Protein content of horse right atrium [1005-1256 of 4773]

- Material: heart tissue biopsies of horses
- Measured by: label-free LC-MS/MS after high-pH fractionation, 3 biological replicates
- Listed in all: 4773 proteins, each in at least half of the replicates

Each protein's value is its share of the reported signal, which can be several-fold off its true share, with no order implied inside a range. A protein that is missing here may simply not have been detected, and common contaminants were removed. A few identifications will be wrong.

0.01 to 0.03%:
symbol,name
"""SEPT9""",septin 9
AARS,alanyl-tRNA synthetase
ABCB7,"ATP-binding cassette, sub-family B (MDR/TAP), member 7"
ACACA,acetyl-CoA carboxylase alpha
ACACB,acetyl-CoA carboxylase beta
ACAD8,"acyl-CoA dehydrogenase family, member 8"
ACADL,"acyl-CoA dehydrogenase, long chain"
ACLY,ATP citrate lyase
ACP1,"acid phosphatase 1, soluble"
ACTR3,Uncharacterized protein
ADA,adenosine deaminase
AGPS,alkylglycerone phosphate synthase
ALPK3,alpha-kinase 3
AMBP,alpha-1-microglobulin/bikunin precursor
APMAP,adipocyte plasma membrane associated protein
ARCN1,archain 1
ARPC1A,"actin related protein 2/3 complex, subunit 1A, 41kDa"
ARPC3,Actin-related protein 2/3 complex subunit 3
ASNA1,"arsA arsenite transporter, ATP-binding, homolog 1 (bacterial)"
ASPN,asporin
ATP2B4,"ATPase, Ca++ transporting, plasma membrane 4"
ATP5I,"ATP synthase, H+ transporting, mitochondrial Fo complex, subunit E"
ATP6V1E1,"ATPase, H+ transporting, lysosomal 31kDa, V1 subunit E1"
AUH,AU RNA binding protein/enoyl-CoA hydratase
B2M,"Equus caballus beta-2-microglobulin (B2M), mRNA."
BBOX1,"butyrobetaine (gamma), 2-oxoglutarate dioxygenase (gamma-butyrobetaine hydroxylase) 1"
BMP10,bone morphogenetic protein 10
BPNT1,"3(2), 5-bisphosphate nucleotidase 1"
C20orf27,chromosome 20 open reading frame 27
C9,"Equus caballus complement component 9 (C9), mRNA."
CBR4,carbonyl reductase 4
CCDC141,coiled-coil domain containing 141
CCDC58,coiled-coil domain containing 58
CD200,CD200 molecule
CD34,CD34 molecule
CFH,Uncharacterized protein
CFI,complement factor I
CLIC5,chloride intracellular channel 5
CLPP,caseinolytic mitochondrial matrix peptidase proteolytic subunit
CLTB,"clathrin, light chain B"
CLUH,clustered mitochondria (cluA/CLU1) homolog
CMPK1,"cytidine monophosphate (UMP-CMP) kinase 1, cytosolic"
CNP,"2,3-cyclic nucleotide 3 phosphodiesterase"
COBL,cordon-bleu WH2 repeat protein
COL15A1,"collagen, type XV, alpha 1"
COPB1,"coatomer protein complex, subunit beta 1"
COPS6,COP9 signalosome subunit 6
COPS7A,COP9 signalosome subunit 7A
COQ10B,coenzyme Q10 homolog B (S. cerevisiae)
CORO1B,"coronin, actin binding protein, 1B"
CSDE1,"cold shock domain containing E1, RNA-binding"
CTH,cystathionine gamma-lyase
CTSB,Uncharacterized protein
CTTN,cortactin
CUTA,cutA divalent cation tolerance homolog (E. coli)
CYB5A,cytochrome b5
CYB5B,cytochrome b5 type B (outer mitochondrial membrane)
DDOST,dolichyl-diphosphooligosaccharide--protein glycosyltransferase subunit (non-catalytic)
DDX17,DEAD (Asp-Glu-Ala-Asp) box helicase 17
DHRS4,Uncharacterized protein
DKK3,dickkopf WNT signaling pathway inhibitor 3
DPP3,dipeptidyl-peptidase 3
DSG2,desmoglein 2
DUSP3,dual specificity phosphatase 3
DYNC1LI2,"dynein, cytoplasmic 1, light intermediate chain 2"
DYNLL2,"dynein, light chain, LC8-type 2"
ECHDC3,enoyl CoA hydratase domain containing 3
ECM1,extracellular matrix protein 1
EIF1,eukaryotic translation initiation factor 1
EIF2S1,Eukaryotic translation initiation factor subunit 1-like protein
EIF3B,"eukaryotic translation initiation factor 3, subunit B"
EIF3C,Eukaryotic translation initiation factor 3 subunit C
EIF3H,Eukaryotic translation initiation factor 3 subunit H
EIF4B,eukaryotic translation initiation factor 4B
EIF4G2,"eukaryotic translation initiation factor 4 gamma, 2"
EML2,echinoderm microtubule associated protein like 2
ENSECAG00000006756,"myosin, heavy chain 14, non-muscle"
ENSECAG00000008404,Uncharacterized protein
ENSECAG00000011843,Uncharacterized protein
ENSECAG00000016970,Uncharacterized protein
ENSECAG00000017795,Uncharacterized protein
ENSECAG00000018242,Uncharacterized protein
ENSECAG00000020298,Uncharacterized protein
ENSECAG00000021518,Uncharacterized protein
ENSECAG00000021750,Uncharacterized protein
ENSECAG00000021789,Uncharacterized protein
ENSECAG00000022389,poly(rC) binding protein 2
EPHX2,"epoxide hydrolase 2, cytoplasmic"
ERLIN2,ER lipid raft associated 2
ERP44,endoplasmic reticulum protein 44
FBLN5,fibulin 5
FIS1,fission 1 (mitochondrial outer membrane) homolog (S. cerevisiae)
FLOT1,flotillin 1
FLOT2,flotillin 2
FSCN1,fascin actin-bundling protein 1
FXR2,"fragile X mental retardation, autosomal homolog 2"
G3BP1,GTPase activating protein (SH3 domain) binding protein 1
G6PD,glucose-6-phosphate dehydrogenase
GDA,guanine deaminase
GJA1,Gap junction protein
GLRX3,glutaredoxin 3
GLRX5,glutaredoxin 5
GNAI2,"guanine nucleotide binding protein (G protein), alpha inhibiting activity polypeptide 2"
GNAS,Uncharacterized protein
GNPDA2,glucosamine-6-phosphate deaminase 2
GOLGB1,golgin B1
GPT2,glutamic pyruvate transaminase (alanine aminotransferase) 2
GPX3,glutathione peroxidase 3 (plasma)
GRPEL1,"GrpE-like 1, mitochondrial (E. coli)"
HARS,histidyl-tRNA synthetase
HDDC3,HD domain containing 3
HDGF,hepatoma-derived growth factor
HMOX2,heme oxygenase (decycling) 2
HNRNPH2,heterogeneous nuclear ribonucleoprotein H2 (H)
HSPA12A,heat shock 70kDa protein 12A
IARS,isoleucyl-tRNA synthetase
ILF3,"interleukin enhancer binding factor 3, 90kDa"
ILVBL,ilvB (bacterial acetolactate synthase)-like
IMPDH2,IMP (inosine 5-monophosphate) dehydrogenase 2
JCHAIN,"immunoglobulin J polypeptide, linker protein for immunoglobulin alpha and mu polypeptides"
KARS,lysyl-tRNA synthetase
KHSRP,KH-type splicing regulatory protein
KLC1,kinesin light chain 1
KPNA4,karyopherin alpha 4 (importin alpha 3)
L2HGDH,L-2-hydroxyglutarate dehydrogenase
LMCD1,LIM and cysteine-rich domains 1
LRP1,low density lipoprotein receptor-related protein 1
MAPRE1,Microtubule-associated protein RP/EB famil member 1-like protein
MCAM,melanoma cell adhesion molecule
MIPEP,mitochondrial intermediate peptidase
MLEC,malectin
MMAB,methylmalonic aciduria (cobalamin deficiency) cblB type
MRPS22,mitochondrial ribosomal protein S22
MRPS27,mitochondrial ribosomal protein S27
MT-ND4,NADH-ubiquinone oxidoreductase chain 4
MTCH2,mitochondrial carrier 2
MTRF1,mitochondrial translational release factor 1
MTX1,metaxin 1
MYL6,"myosin, light chain 6, alkali, smooth muscle and non-muscle"
MYOT,myotilin
MYPN,myopalladin
NAMPT,nicotinamide phosphoribosyltransferase
NAPA,"N-ethylmaleimide-sensitive factor attachment protein, alpha"
NDUFAF4,"NADH dehydrogenase (ubiquinone) complex I, assembly factor 4"
NMNAT3,nicotinamide nucleotide adenylyltransferase 3
NONO,"non-POU domain containing, octamer-binding"
NPM1,"nucleophosmin (nucleolar phosphoprotein B23, numatrin)"
NQO2,"NAD(P)H dehydrogenase, quinone 2"
NSF,N-ethylmaleimide-sensitive factor
NUDT2,nudix (nucleoside diphosphate linked moiety X)-type motif 2
OTUB1,"OTU deubiquitinase, ubiquitin aldehyde binding 1"
PAK2,p21 protein (Cdc42/Rac)-activated kinase 2
PCBD1,pterin-4 alpha-carbinolamine dehydratase/dimerization cofactor of hepatocyte nuclear factor 1 alpha
PCP4L1,Purkinje cell protein 4 like 1
PDCD5,programmed cell death 5
PDE3A,"Equus caballus phosphodiesterase 3A, cGMP-inhibited (PDE3A), mRNA."
PDK2,"pyruvate dehydrogenase kinase, isozyme 2"
PFDN2,prefoldin subunit 2
PFDN5,prefoldin subunit 5
PGP,phosphoglycolate phosphatase
PGRMC1,progesterone receptor membrane component 1
PLAA,phospholipase A2-activating protein
PPID,40 kDa peptidyl-prolyl cis-trans isomeras-like protein
PPIP5K2,diphosphoinositol pentakisphosphate kinase 2
PPP1R13L,"protein phosphatase 1, regulatory subunit 13 like"
PPP1R2,"protein phosphatase 1, regulatory (inhibitor) subunit 2"
PRKACA,"protein kinase, cAMP-dependent, catalytic, alpha"
PRKCSH,protein kinase C substrate 80K-H
PRMT5,protein arginine methyltransferase 5
PSAP,prosaposin
PSMB3,"proteasome (prosome, macropain) subunit, beta type, 3"
PSMC6,Uncharacterized protein
PSMD12,"proteasome (prosome, macropain) 26S subunit, non-ATPase, 12"
PSMD13,"proteasome (prosome, macropain) 26S subunit, non-ATPase, 13"
PSMD14,"proteasome (prosome, macropain) 26S subunit, non-ATPase, 14"
PSMD4,"phosphatidylinositol-4-phosphate 5-kinase, type I, alpha"
PSMD5,"proteasome (prosome, macropain) 26S subunit, non-ATPase, 5"
PSMD6,"proteasome (prosome, macropain) 26S subunit, non-ATPase, 6"
PTGES3,Uncharacterized protein
PTPA,"protein phosphatase 2A activator, regulatory subunit 4"
PTRHD1,peptidyl-tRNA hydrolase domain containing 1
QARS,glutaminyl-tRNA synthetase
RAB14,"RAB14, member RAS oncogene family"
RABGAP1L,RAB GTPase activating protein 1-like
RAD23B,RAD23 homolog B (S. cerevisiae)
RBM3,"RNA binding motif (RNP1, RRM) protein 3"
RIDA,heat-responsive protein 12
RPL14,ribosomal protein L14
RPL28,ribosomal protein L28
RPL3,ribosomal protein L3
RPL30,ribosomal protein L30
RPL9,60S ribosomal protein L9-like protein
RPLP0,"Equus caballus ribosomal protein, large, P0 (RPLP0), mRNA."
RPS11,ribosomal protein S11
RPS12,40S ribosomal protein S12
RPS14,ribosomal protein S14
RPS15A,ribosomal protein S15a
RPS20,ribosomal protein S20
RPS5,ribosomal protein S5
RRBP1,ribosome binding protein 1
RTCA,RNA 3-terminal phosphate cyclase
RUVBL1,RuvB-like AAA ATPase 1
RUVBL2,RuvB-like AAA ATPase 2
SBDS,Shwachman-Bodian-Diamond syndrome
SDR39U1,"short chain dehydrogenase/reductase family 39U, member 1"
SEC31A,SEC31 homolog A (S. cerevisiae)
SKP1,Uncharacterized protein
SLC8A1,Uncharacterized protein
SNX1,sorting nexin 1
SNX3,sorting nexin 3
SNX5,sorting nexin 5
SPRYD4,SPRY domain containing 4
STOM,stomatin
TBRG4,transforming growth factor beta regulator 4
TCAP,titin-cap
TFG,TRK-fused gene
TFRC,"Equus caballus transferrin receptor (p90, CD71) (TFRC), mRNA."
THBS4,thrombospondin 4
THOP1,thimet oligopeptidase 1
TIMM13,translocase of inner mitochondrial membrane 13 homolog (yeast)
TKFC,dihydroxyacetone kinase 2 homolog (S. cerevisiae)
TMEM43,Uncharacterized protein
TMPO,thymopoietin
TOM1L2,target of myb1-like 2 (chicken)
TOMM22,translocase of outer mitochondrial membrane 22 homolog (yeast)
TPMT,thiopurine S-methyltransferase
TPP2,Uncharacterized protein
TSFM,"Ts translation elongation factor, mitochondrial"
TUBA8,"tubulin, alpha 8"
TUBB3,"tubulin, beta 3 class III"
TUBB6,"tubulin, beta 6 class V"
TXNDC5,Uncharacterized protein
TYMP,thymidine phosphorylase
UACA,uveal autoantigen with coiled-coil domains and ankyrin repeats
UBA6,ubiquitin-like modifier activating enzyme 6
UBAC1,UBA domain containing 1
UBE2M,ubiquitin-conjugating enzyme E2M
UBR4,ubiquitin protein ligase E3 component n-recognin 4
UROD,uroporphyrinogen decarboxylase
USO1,USO1 vesicle transport factor
VPS36,vacuolar protein sorting 36 homolog (S. cerevisiae)
XPNPEP1,"X-prolyl aminopeptidase (aminopeptidase P) 1, soluble"
YARS,tyrosyl-tRNA synthetase
ZNF598,zinc finger protein 598

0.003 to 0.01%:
gene,protein name
ARL3,ADP-ribosylation factor-like 3
ENSECAG00000015258,Uncharacterized protein
ENSECAG00000017343,Uncharacterized protein
ICAM3,intercellular adhesion molecule 3
SORD,sorbitol dehydrogenase
SRSF3,serine/arginine-rich splicing factor 3
TFAM,"transcription factor A, mitochondrial"
ZYX,zyxin